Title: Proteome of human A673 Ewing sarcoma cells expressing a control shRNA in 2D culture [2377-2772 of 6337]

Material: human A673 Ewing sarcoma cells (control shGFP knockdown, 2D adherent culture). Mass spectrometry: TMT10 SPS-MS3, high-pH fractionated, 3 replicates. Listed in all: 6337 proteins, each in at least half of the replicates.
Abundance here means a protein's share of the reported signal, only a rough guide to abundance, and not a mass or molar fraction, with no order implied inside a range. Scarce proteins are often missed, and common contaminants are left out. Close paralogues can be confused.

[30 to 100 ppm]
gene	name
ABCB8	Mitochondrial potassium channel ATP-binding subunit
ABHD12	Lysophosphatidylserine lipase ABHD12
ABHD16A	Phosphatidylserine lipase ABHD16A
ABI1	Abl interactor 1
ACADSB	Short/branched chain specific acyl-CoA dehydrogenase, mitochondrial
ACAP2	Arf-GAP with coiled-coil, ANK repeat and PH domain-containing protein 2
ACP1	Low molecular weight phosphotyrosine protein phosphatase
ADI1	Acireductone dioxygenase
AGPAT3	1-acyl-sn-glycerol-3-phosphate acyltransferase gamma
AKR7A2	Aflatoxin B1 aldehyde reductase member 2
ALDH4A1	Delta-1-pyrroline-5-carboxylate dehydrogenase, mitochondrial
ALG9	Alpha-1,2-mannosyltransferase ALG9
ANAPC1	Anaphase-promoting complex subunit 1
ANAPC4	Anaphase-promoting complex subunit 4
ANAPC7	Anaphase-promoting complex subunit 7
ANTXR1	Anthrax toxin receptor 1
APCDD1	Protein APCDD1
ARFIP1	Arfaptin-1
ARL6IP5	PRA1 family protein 3
ARMC10	Armadillo repeat-containing protein 10
ATG9A	Autophagy-related protein 9A
ATL1	Atlastin-1
ATP2B4	Plasma membrane calcium-transporting ATPase 4
ATP5MJ	ATP synthase F(0) complex subunit j, mitochondrial
ATP7A	Copper-transporting ATPase 1
ATXN2	Ataxin-2
B4GAT1	Beta-1,4-glucuronyltransferase 1
BDH1	D-beta-hydroxybutyrate dehydrogenase, mitochondrial
BDH2	Dehydrogenase/reductase SDR family member 6
BMI1	Polycomb complex protein BMI-1
BTF3L4	Transcription factor BTF3 homolog 4
BUD31	Protein BUD31 homolog
C19orf53	Leydig cell tumor 10 kDa protein homolog
CAMK2G	Calcium/calmodulin-dependent protein kinase type II subunit gamma
CBX1	Chromobox protein homolog 1
CCNA2	Cyclin-A2
CCNT1	Cyclin-T1
CCZ1B	Vacuolar fusion protein CCZ1 homolog B
CD47	Leukocyte surface antigen CD47
CDC123	Translation initiation factor eIF2 assembly protein
CDK4	Cyclin-dependent kinase 4
CDV3	Protein CDV3 homolog
CHD2	Chromodomain-helicase-DNA-binding protein 2
CHID1	Chitinase domain-containing protein 1
CIAO1	Probable cytosolic iron-sulfur protein assembly protein CIAO1
CKS1B	Cyclin-dependent kinases regulatory subunit 1
CLCN7	H(+)/Cl(-) exchange transporter 7
CLK3	Dual specificity protein kinase CLK3
CLPB	Mitochondrial disaggregase
CNOT10	CCR4-NOT transcription complex subunit 10
CNOT11	CCR4-NOT transcription complex subunit 11
CNOT7	CCR4-NOT transcription complex subunit 7
COG1	Conserved oligomeric Golgi complex subunit 1
COG4	Conserved oligomeric Golgi complex subunit 4
COG5	Conserved oligomeric Golgi complex subunit 5
COG6	Conserved oligomeric Golgi complex subunit 6
COIL	Coilin
COMMD9	COMM domain-containing protein 9
CREBBP	CREB-binding protein
CRYZL1	Quinone oxidoreductase-like protein 1
CTBP2	C-terminal-binding protein 2
CTDSPL2	CTD small phosphatase-like protein 2
CTNNB1	Catenin beta-1
CTSC	Dipeptidyl peptidase 1
CTU2	Cytoplasmic tRNA 2-thiolation protein 2
CYB5R1	NADH-cytochrome b5 reductase 1
CZIB	CXXC motif containing zinc binding protein
DBNL	Drebrin-like protein
DCTN5	Dynactin subunit 5
DHX40	Probable ATP-dependent RNA helicase DHX40
DIPK2A	Divergent protein kinase domain 2A
DLG1	Disks large homolog 1
DNA2	DNA replication ATP-dependent helicase/nuclease DNA2
DNAAF10	Dynein axonemal assembly factor 10
DNAJB11	DnaJ homolog subfamily B member 11
DNAJB4	DnaJ homolog subfamily B member 4
DNAJC1	DnaJ homolog subfamily C member 1
DNAJC10	DnaJ homolog subfamily C member 10
DNAJC7	DnaJ homolog subfamily C member 7
DPCD	Protein DPCD
DPH5	Diphthine methyl ester synthase
DPP9	Dipeptidyl peptidase 9
DST	Dystonin
DUS3L	tRNA-dihydrouridine(47) synthase [NAD(P)(+)]-like
DUSP12	Dual specificity protein phosphatase 12
EARS2	Nondiscriminating glutamyl-tRNA synthetase EARS2, mitochondrial
EBF3	Transcription factor COE3
ECI1	Enoyl-CoA delta isomerase 1, mitochondrial
EEF1A2	Elongation factor 1-alpha 2
EEFSEC	Selenocysteine-specific elongation factor
EHMT2	Histone-lysine N-methyltransferase EHMT2
ELMO2	Engulfment and cell motility protein 2
ELMOD2	ELMO domain-containing protein 2
ELP3	Elongator complex protein 3
EMC4	ER membrane protein complex subunit 4
ENAH	Protein enabled homolog
ENOPH1	Enolase-phosphatase E1
ENSA	Alpha-endosulfine
EP400	E1A-binding protein p400
EPHA7	Ephrin type-A receptor 7
ESF1	ESF1 homolog
EXOC1	Exocyst complex component 1
EXOSC4	Exosome complex component RRP41
EXOSC5	Exosome complex component RRP46
FAM114A2	Protein FAM114A2
FAM136A	Protein FAM136A
FAM3C	Protein FAM3C
FAM98A	Protein FAM98A
FAM98B	Protein FAM98B
FBXO22	F-box only protein 22
FBXO7	F-box only protein 7
FKBP15	FK506-binding protein 15
FKBP5	Peptidyl-prolyl cis-trans isomerase FKBP5
FRYL	Protein furry homolog-like
GATD3	Glutamine amidotransferase-like class 1 domain-containing protein 3, mitochondrial
GBA1	Lysosomal acid glucosylceramidase
GCFC2	Intron Large complex component GCFC2
GCLC	Glutamate--cysteine ligase catalytic subunit
GGA2	ADP-ribosylation factor-binding protein GGA2
GGCX	Vitamin K-dependent gamma-carboxylase
GLB1	Beta-galactosidase
GNB1L	Guanine nucleotide-binding protein subunit beta-like protein 1
GNB2	Guanine nucleotide-binding protein G(I)/G(S)/G(T) subunit beta-2
GNE	Bifunctional UDP-N-acetylglucosamine 2-epimerase/N-acetylmannosamine kinase
GNS	N-acetylglucosamine-6-sulfatase
GOSR1	Golgi SNAP receptor complex member 1
GPAT4	Glycerol-3-phosphate acyltransferase 4
GPRIN1	G protein-regulated inducer of neurite outgrowth 1
GPX4	Phospholipid hydroperoxide glutathione peroxidase GPX4
GTF2F1	General transcription factor IIF subunit 1
GTF2F2	General transcription factor IIF subunit 2
H1-10	Histone H1.10
HARS2	Histidine--tRNA ligase, mitochondrial
HCCS	Holocytochrome c-type synthase
HDHD2	Haloacid dehalogenase-like hydrolase domain-containing protein 2
HEXA	Beta-hexosaminidase subunit alpha
HLA-A	HLA class I histocompatibility antigen, A alpha chain
HMBS	Porphobilinogen deaminase
HMGN5	High mobility group nucleosome-binding domain-containing protein 5
HOOK1	Protein Hook homolog 1
HS2ST1	Heparan sulfate 2-O-sulfotransferase 1
HSD17B7	3-keto-steroid reductase/17-beta-hydroxysteroid dehydrogenase 7
HSPA13	Heat shock 70 kDa protein 13
IFIT5	Interferon-induced protein with tetratricopeptide repeats 5
IGF1R	Insulin-like growth factor 1 receptor
INTS2	Integrator complex subunit 2
INTS4	Integrator complex subunit 4
INTS7	Integrator complex subunit 7
INTS9	Integrator complex subunit 9
IPO8	Importin-8
IREB2	Iron-responsive element-binding protein 2
ITGAV	Integrin alpha-V
JPT2	Jupiter microtubule associated homolog 2
KIF18A	Kinesin-like protein KIF18A
KIF20B	Kinesin-like protein KIF20B
KIF7	Kinesin-like protein KIF7
L2HGDH	L-2-hydroxyglutarate dehydrogenase, mitochondrial
LAMP2	Lysosome-associated membrane glycoprotein 2
LANCL2	LanC-like protein 2
LARP7	La-related protein 7
LDLR	Low-density lipoprotein receptor
LIPI	Lipase member I
LMF2	Lipase maturation factor 2
LNPEP	Leucyl-cystinyl aminopeptidase
LRATD2	Protein LRATD2
LSM4	U6 snRNA-associated Sm-like protein LSm4
LSM6	U6 snRNA-associated Sm-like protein LSm6
MAN2B1	Lysosomal alpha-mannosidase
MANF	Mesencephalic astrocyte-derived neurotrophic factor
MAP1S	Microtubule-associated protein 1S
MAP2K1	Dual specificity mitogen-activated protein kinase kinase 1
MAP2K4	Dual specificity mitogen-activated protein kinase kinase 4
MAP2K6	Dual specificity mitogen-activated protein kinase kinase 6
MAPK14	Mitogen-activated protein kinase 14
MAPK3	Mitogen-activated protein kinase 3
MARCKSL1	MARCKS-related protein
MARK2	Serine/threonine-protein kinase MARK2
MED24	Mediator of RNA polymerase II transcription subunit 24
METTL13	eEF1A lysine and N-terminal methyltransferase
METTL2B	tRNA N(3)-cytidine methyltransferase METTL2B
MFN1	Mitofusin-1
MIF	Macrophage migration inhibitory factor
MORC3	MORC family CW-type zinc finger protein 3
MRPL16	Large ribosomal subunit protein uL16m
MRPL21	Large ribosomal subunit protein bL21m
MRPL37	Large ribosomal subunit protein mL37
MRPL38	Large ribosomal subunit protein mL38
MRPL48	Large ribosomal subunit protein mL48
MRPS28	Small ribosomal subunit protein bS1m
MRPS35	Small ribosomal subunit protein mS35
MT-CYB	Cytochrome b
MTX2	Metaxin-2
NBAS	NBAS subunit of NRZ tethering complex
NCAPH2	Condensin-2 complex subunit H2
NCDN	Neurochondrin
NDUFA11	NADH dehydrogenase [ubiquinone] 1 alpha subcomplex subunit 11
NDUFA6	NADH dehydrogenase [ubiquinone] 1 alpha subcomplex subunit 6
NDUFAF7	Protein arginine methyltransferase NDUFAF7, mitochondrial
NDUFB3	NADH dehydrogenase [ubiquinone] 1 beta subcomplex subunit 3
NELFA	Negative elongation factor A
NFS1	Cysteine desulfurase
NOB1	RNA-binding protein NOB1
NOM1	Nucleolar MIF4G domain-containing protein 1
NPC2	NPC intracellular cholesterol transporter 2
NSA2	Ribosome biogenesis protein NSA2 homolog
NTNG1	Netrin-G1
NUDT2	Bis(5'-nucleosyl)-tetraphosphatase [asymmetrical]
NUDT3	Diphosphoinositol polyphosphate phosphohydrolase 1
NUP43	Nucleoporin Nup43
ORC2	Origin recognition complex subunit 2
ORC4	Origin recognition complex subunit 4
OSBPL6	Oxysterol-binding protein-related protein 6
OSGEP	tRNA N6-adenosine threonylcarbamoyltransferase
PALS1	Protein PALS1
PARP2	Poly [ADP-ribose] polymerase 2
PCCB	Propionyl-CoA carboxylase beta chain, mitochondrial
PCDHGB3	Protocadherin gamma-B3
PCK2	Phosphoenolpyruvate carboxykinase [GTP], mitochondrial
PCMT1	Protein-L-isoaspartate(D-aspartate) O-methyltransferase
PDE12	2',5'-phosphodiesterase 12
PDHX	Pyruvate dehydrogenase protein X component, mitochondrial
PDPR	Pyruvate dehydrogenase phosphatase regulatory subunit, mitochondrial
PFDN1	Prefoldin subunit 1
PHOSPHO1	Phosphoethanolamine/phosphocholine phosphatase
PIGU	GPI-anchor transamidase component PIGU
PIK3R4	Phosphoinositide 3-kinase regulatory subunit 4
PLIN3	Perilipin-3
PM20D2	Xaa-Arg dipeptidase
POFUT1	GDP-fucose protein O-fucosyltransferase 1
POGLUT3	Protein O-glucosyltransferase 3
POLE2	DNA polymerase epsilon subunit 2
POLR2E	DNA-directed RNA polymerases I, II, and III subunit RPABC1
POU1F1	Pituitary-specific positive transcription factor 1
PPIP5K2	Inositol hexakisphosphate and diphosphoinositol-pentakisphosphate kinase 2
PPM1B	Protein phosphatase 1B
PPP1CB	Serine/threonine-protein phosphatase PP1-beta catalytic subunit
PPP1R8	Nuclear inhibitor of protein phosphatase 1
PPP2R5C	Serine/threonine-protein phosphatase 2A 56 kDa regulatory subunit gamma isoform
PPP3R1	Calcineurin subunit B type 1
PPP4C	Serine/threonine-protein phosphatase 4 catalytic subunit
PPT1	Palmitoyl-protein thioesterase 1
PRAF2	PRA1 family protein 2
PRKAR2B	cAMP-dependent protein kinase type II-beta regulatory subunit
PRMT3	Protein arginine N-methyltransferase 3
PSMD10	26S proteasome non-ATPase regulatory subunit 10
PSMF1	Proteasome inhibitor PI31 subunit
PSMG3	Proteasome assembly chaperone 3
PTGR1	Prostaglandin reductase 1
PTPN13	Tyrosine-protein phosphatase non-receptor type 13
QDPR	Dihydropteridine reductase
RAB11A	Ras-related protein Rab-11A
RAB22A	Ras-related protein Rab-22A
RAB23	Ras-related protein Rab-23
RAB4A	Ras-related protein Rab-4A
RAB5IF	GEL complex subunit OPTI
RAF1	RAF proto-oncogene serine/threonine-protein kinase
RAP1A	Ras-related protein Rap-1A
RAP2A	Ras-related protein Rap-2a
RBM15	RNA-binding protein 15
RBM22	Pre-mRNA-splicing factor RBM22
RBM26	RNA-binding protein 26
RBPJ	Recombining binding protein suppressor of hairless
RCN2	Reticulocalbin-2
RELA	Transcription factor p65
RELCH	RAB11-binding protein RELCH
RIC8A	Chaperone Ric-8A
RNASEH2A	Ribonuclease H2 subunit A
RNF20	E3 ubiquitin-protein ligase BRE1A
RNF213	E3 ubiquitin-protein ligase RNF213
RPAP3	RNA polymerase II-associated protein 3
RPP40	Ribonuclease P protein subunit p40
RPRD1B	Regulation of nuclear pre-mRNA domain-containing protein 1B
RPS27	Small ribosomal subunit protein eS27
RPS28	Small ribosomal subunit protein eS28
RPS29	Small ribosomal subunit protein uS14
RRAGB	Ras-related GTP-binding protein B
RRAGC	Ras-related GTP-binding protein C
RRAS	Ras-related protein R-Ras
RRAS2	Ras-related protein R-Ras2
RRS1	Ribosome biogenesis regulatory protein homolog
RSU1	Ras suppressor protein 1
RTN1	Reticulon-1
SAR1B	Small COPII coat GTPase SAR1B
SC5D	Lathosterol oxidase
SCARB2	Lysosome membrane protein 2
SCCPDH	Saccharopine dehydrogenase-like oxidoreductase
SEC24A	Protein transport protein Sec24A
SF1	Splicing factor 1
SF3B4	Splicing factor 3B subunit 4
SF3B6	Splicing factor 3B subunit 6
SFSWAP	Splicing factor, suppressor of white-apricot homolog
SFXN4	Sideroflexin-4
SH3BGRL3	SH3 domain-binding glutamic acid-rich-like protein 3
SIPA1L1	Signal-induced proliferation-associated 1-like protein 1
SLC26A2	Sulfate transporter
SLC29A1	Equilibrative nucleoside transporter 1
SLC30A1	Proton-coupled zinc antiporter SLC30A1
SLC30A7	Zinc transporter 7
SLC30A9	Proton-coupled zinc antiporter SLC30A9, mitochondrial
SLC4A2	Anion exchange protein 2
SMAP	Small acidic protein
SMAP2	Stromal membrane-associated protein 2
SMARCAD1	SWI/SNF-related matrix-associated actin-dependent regulator of chromatin subfamily A containing DEAD/H box 1
SMARCE1	SWI/SNF-related matrix-associated actin-dependent regulator of chromatin subfamily E member 1
SMC5	Structural maintenance of chromosomes protein 5
SMC6	Structural maintenance of chromosomes protein 6
SNRNP27	U4/U6.U5 small nuclear ribonucleoprotein 27 kDa protein
SNRPA1	U2 small nuclear ribonucleoprotein A'
SNU13	NHP2-like protein 1
SNX3	Sorting nexin-3
SNX9	Sorting nexin-9
SPAG5	Sperm-associated antigen 5
SPCS1	Signal peptidase complex subunit 1
SPG21	Maspardin
SPPL2A	Signal peptide peptidase-like 2A
SPRYD4	SPRY domain-containing protein 4
SRD5A3	Polyprenal reductase
SRPK2	SRSF protein kinase 2
STAMBP	STAM-binding protein
STAMBPL1	AMSH-like protease
STAT6	Signal transducer and activator of transcription 6
STING1	Stimulator of interferon genes protein
STK4	Serine/threonine-protein kinase 4
STRBP	Spermatid perinuclear RNA-binding protein
STRN3	Striatin-3
STX18	Syntaxin-18
STX5	Syntaxin-5
STXBP3	Syntaxin-binding protein 3
SYAP1	Synapse-associated protein 1
TAOK1	Serine/threonine-protein kinase TAO1
TBC1D10B	TBC1 domain family member 10B
TBC1D9B	TBC1 domain family member 9B
TBCC	Tubulin-specific chaperone C
TBK1	Serine/threonine-protein kinase TBK1
TCAF1	TRPM8 channel-associated factor 1
TCEA1	Transcription elongation factor A protein 1
TCP11L1	T-complex protein 11-like protein 1
TENM2	Teneurin-2
TEX30	Testis-expressed protein 30
TGOLN2	Trans-Golgi network integral membrane protein 2
THG1L	Probable tRNA(His) guanylyltransferase
THY1	Thy-1 membrane glycoprotein
TIMMDC1	Complex I assembly factor TIMMDC1, mitochondrial
TJP1	Tight junction protein 1
TLN2	Talin-2
TMEM205	Transmembrane protein 205
TMEM209	Transmembrane protein 209
TMEM230	Transmembrane protein 230
TMEM263	Transmembrane protein 263
TMEM65	Transmembrane protein 65
TMEM70	Transmembrane protein 70, mitochondrial
TMEM97	Sigma intracellular receptor 2
TNFRSF10B	Tumor necrosis factor receptor superfamily member 10B
TPD52L2	Tumor protein D54
TRIR	Telomerase RNA component interacting RNase
TRMT11	tRNA (guanine(10)-N(2))-methyltransferase TRMT11
TTC28	Tetratricopeptide repeat protein 28
TUBGCP3	Gamma-tubulin complex component 3
UBAC2	Ubiquitin-associated domain-containing protein 2
UBE3C	Ubiquitin-protein ligase E3C
UBFD1	Ubiquitin domain-containing protein UBFD1
UBR2	E3 ubiquitin-protein ligase UBR2
UCK2	Uridine-cytidine kinase 2
UFM1	Ubiquitin-fold modifier 1
UFSP2	Ufm1-specific protease 2
USP34	Ubiquitin carboxyl-terminal hydrolase 34
UTP14A	U3 small nucleolar RNA-associated protein 14 homolog A
VAMP7	Vesicle-associated membrane protein 7
VKORC1	Vitamin K epoxide reductase complex subunit 1
VKORC1L1	Vitamin K epoxide reductase complex subunit 1-like protein 1
VMA21	Vacuolar ATPase assembly integral membrane protein VMA21
VPS16	Vacuolar protein sorting-associated protein 16 homolog
VPS18	Vacuolar protein sorting-associated protein 18 homolog
VPS28	Vacuolar protein sorting-associated protein 28 homolog
VPS33A	Vacuolar protein sorting-associated protein 33A
VPS50	Syndetin
VPS51	Vacuolar protein sorting-associated protein 51 homolog
VPS53	Vacuolar protein sorting-associated protein 53 homolog
VWA8	von Willebrand factor A domain-containing protein 8
WASF2	Actin-binding protein WASF2
WBP11	WW domain-binding protein 11
WDR33	pre-mRNA 3' end processing protein WDR33
WDR4	tRNA (guanine-N(7)-)-methyltransferase non-catalytic subunit WDR4
WDR44	WD repeat-containing protein 44
WRNIP1	ATPase WRNIP1
XPO4	Exportin-4
XRN1	5'-3' exoribonuclease 1
YIPF3	Protein YIPF3
ZC3H11A	Zinc finger CCCH domain-containing protein 11A
ZC3H15	Zinc finger CCCH domain-containing protein 15
ZCCHC3	Zinc finger CCHC domain-containing protein 3
ZNF207	BUB3-interacting and GLEBS motif-containing protein ZNF207
ZNF280C	Zinc finger protein 280C
ZNF330	Zinc finger protein 330
ZPR1	Zinc finger protein ZPR1
ZZEF1	Zinc finger ZZ-type and EF-hand domain-containing protein 1